**PF3D7_0831000, Plasmodium RESA N-terminal domain-containing protein, Plasmodium falciparum**

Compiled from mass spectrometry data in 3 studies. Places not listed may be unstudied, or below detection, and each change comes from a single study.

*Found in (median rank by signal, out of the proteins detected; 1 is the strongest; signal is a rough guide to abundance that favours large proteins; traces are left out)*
* cultured cells  #2400 of 3800 (2 studies, 2100 to 2600)
* gametocytes  #2600 of 4300 (1 study)
* asexual blood stage (Plasmodium falciparum with Homo sapiens)  #3500 of 5900 (1 study)